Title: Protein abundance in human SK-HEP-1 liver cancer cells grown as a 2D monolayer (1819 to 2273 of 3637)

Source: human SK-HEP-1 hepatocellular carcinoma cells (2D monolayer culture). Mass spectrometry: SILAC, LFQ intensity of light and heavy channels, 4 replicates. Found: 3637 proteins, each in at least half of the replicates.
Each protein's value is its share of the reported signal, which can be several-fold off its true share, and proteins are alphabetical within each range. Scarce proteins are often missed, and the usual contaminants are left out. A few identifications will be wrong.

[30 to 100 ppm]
* AASDHPPT
* AATF
* ABHD12
* ABR
* ACAD11
* ACADM
* ACBD3
* ACTL6A
* ADA
* ADAM10
* ADPGK
* AFDN
* AGFG1
* AIP
* AP1G1
* AP1S1
* AP3M1
* AP3S1
* APOO
* ARFGEF2
* ARFIP1
* ARL2
* ARL6IP1
* ASAH1
* ASL
* ASMTL
* ASPH
* ATOX1
* ATP1B1
* ATP6V1H
* ATXN2L
* BACC1
* BAG6
* BCAR1
* BCS1L
* BMS1
* BYSL
* C11orf68
* CAB39
* CAMK2D
* CCAR1
* CCDC6
* CD47
* CD81
* CD99
* CDA
* CEBPZ
* CERT1
* CFAP20
* CHERP
* CHLSN
* CHMP1A
* CHMP2B
* CIAO2B
* CLASP1
* CLNS1A
* CLPP
* CLPTM1
* CLUH
* CMAS
* CNPY3
* COA3
* COPS5
* COPS8
* COX7A2L
* CPSF3
* CRKL
* CSK
* CSTF2
* CTR9
* CWC15
* CZIB
* DCAF13
* DCPS
* DCTPP1
* DDX10
* DDX19A
* DDX41
* DDX47
* DDX50
* DIS3
* DNAAF5
* DNAJA2
* DNAJC10
* DNAJC13
* DNAJC19
* DNAJC3
* DNASE2
* DNM2
* DNMT1
* DNTTIP2
* DR1
* DRAP1
* DUT
* DYNLT3
* ECHDC1
* EFL1
* EIF2B2
* EIF4A2
* ELAC2
* ELOVL5
* EMC1
* EMG1
* EPDR1
* EPN1
* ERC1
* EXOC2
* EXOSC2
* EXOSC4
* EXOSC7
* FADS2
* FAF1
* FAM114A1
* FERMT2
* FHL2
* FHOD1
* FIS1
* FKBP8
* FMR1
* FNTA
* FUCA1
* G3BP2
* GALNT2
* GATD3
* GBA1
* GBF1
* GCDH
* GCSH
* GEMIN5
* GET4
* GGCT
* GNA11
* GNA13
* GNL1
* GNPNAT1
* GOLGA3
* GPKOW
* GRB2
* GTF2F1
* GTF2F2
* GUSB
* GYS1
* HCCS
* HDAC6
* HDDC2
* HEXIM1
* HKDC1
* HMGCL
* HNRNPLL
* HSDL2
* HSPA14
* HSPBP1
* HTATSF1
* IL18
* IL4I1
* IMP3
* IMP4
* IRF2BP2
* ISOC2
* ITGA6
* ITPRID2
* IVD
* IVNS1ABP
* IWS1
* KDM1A
* KGD4
* KRR1
* LACTB2
* LAMTOR3
* LAS1L
* LGMN
* LIMS1
* LNPEP
* LOXL2
* LRPAP1
* LSM14A
* LSM3
* LSM6
* LUC7L3
* LYPLAL1
* MAGT1
* MAK16
* MAN2A1
* MAN2B1
* MAP2K2
* MAPK14
* MARCHF5
* MAVS
* MBNL1
* ME2
* MEAK7
* MELTF
* METAP1
* MFGE8
* MIPEP
* MIX23
* MMGT1
* MOB4
* MOV10
* MPRIP
* MPZL1
* MRI1
* MRPL1
* MRPL15
* MRPL19
* MRPL21
* MRPL22
* MRPL39
* MRPL44
* MRPL45
* MRPL46
* MRPL47
* MRPL53
* MRPL58
* MRPL9
* MRPS14
* MRPS16
* MRPS18B
* MRPS2
* MRPS25
* MRPS34
* MRPS9
* MSH6
* MT-ATP8
* MYO18A
* MYO1E
* MYO6
* NDRG1
* NDUFA10
* NDUFA12
* NDUFA6
* NDUFB11
* NDUFB7
* NDUFB8
* NDUFS4
* NDUFV2
* NEMF
* NGDN
* NHERF1
* NHLRC2
* NHP2
* NLE1
* NOB1
* NOC4L
* NOL10
* NOL11
* NOL7
* NOP16
* NOSIP
* NRBP1
* NRDC
* NSA2
* NT5C
* NT5C2
* NT5DC3
* NUP133
* NUP155
* NUP214
* NUP98
* OAS3
* OCIAD1
* OSBPL8
* OXSR1
* P3H1
* PALM2AKAP2
* PAWR
* PBDC1
* PCID2
* PCYT1A
* PDCD10
* PDCD11
* PDE12
* PDHX
* PDLIM7
* PDP1
* PDS5B
* PGP
* PHF6
* PHPT1
* PI4K2A
* PIGT
* PIH1D1
* PIN1
* PIP4K2C
* PLPBP
* PLXNB2
* PMVK
* POLR1A
* POLR2A
* POLR2C
* POLR2H
* PON2
* POP1
* PPAT
* PPID
* PPIH
* PPM1B
* PPP2R5D
* PPP3CA
* PPP4C
* PPP5C
* PPP6C
* PPP6R3
* PREB
* PRKACA/PRKACB
* PRKCA
* PROCR
* PRPF3
* PRPSAP2
* PRRC1
* PRRC2C
* PSMD10
* PSMD5
* PSMG2
* PTGES2
* PTPA
* PTPN23
* PTTG1IP
* PVR
* QDPR
* QKI
* RAB18
* RAD21
* RAD50
* RASA1
* RBFOX2/RBFOX1/RBFOX3
* RBM12
* RBM26
* RBX1
* RETSAT
* RFLNA
* RHEB
* RMDN1
* RNF213
* RPP30
* RPRD1B
* RPS6KA3
* RRAGA/RRAGB
* RRAGC/RRAGD
* RRM1
* RRP1B
* RRP7A
* RRP8
* RTCA
* SACM1L
* SAFB2
* SAR1B
* SART3
* SCO1
* SCPEP1
* SDF2L1
* SDHC
* SEC23B
* SEC63
* SEH1L
* SEPHS1
* SEPTIN10
* SEPTIN8
* SF3B5
* SGPL1
* SH2D4A
* SH3BGRL
* SH3GL1
* SH3GLB1
* SHC1
* SIGMAR1
* SKIC3
* SLC25A10
* SLC2A1
* SLC30A7
* SLC35B2
* SLTM
* SMAD3
* SMAP
* SMARCB1
* SMARCC1
* SMARCE1
* SMC2
* SMYD5
* SNAP23
* SNX8
* SON
* SORBS3
* SPTLC2
* SQLE
* SRSF4
* STAT6
* STK4
* STRN3
* STXBP2
* SUGP2
* SUMF2
* SUN2
* SYAP1
* SYMPK
* SYNGR2
* TAOK1
* TAP1
* TAP2
* TBC1D2
* TCEAL3/TCEAL6/TCEAL5
* TCOF1
* THOP1
* THUMPD1
* TIMM13
* TJP1
* TMBIM1
* TMEM14C
* TMEM214
* TMSB10
* TMTC3
* TNPO3
* TOLLIP
* TP53BP1
* TPD52
* TRAPPC3
* TRIOBP
* TRMT6
* TRNT1
* TXLNA
* UAP1L1
* UBA3
* UBA5
* UBA6
* UBE2E1
* UBLCP1
* UBR4
* UBXN4
* UFC1
* UFD1
* UFL1
* UNC45A
* UPP1
* UTP4
* VPS18
* VPS25
* VPS4B
* VRK1
* WASF2
* WASHC2A
* WASHC4
* WBP11
* WBP2
* WDFY1
* WDR18
* WDR3
* WDR46
* WDR5
* WDR55
* XPO7
* YLPM1
* YTHDF2
* ZC3HAV1
* ZFR
* ZPR1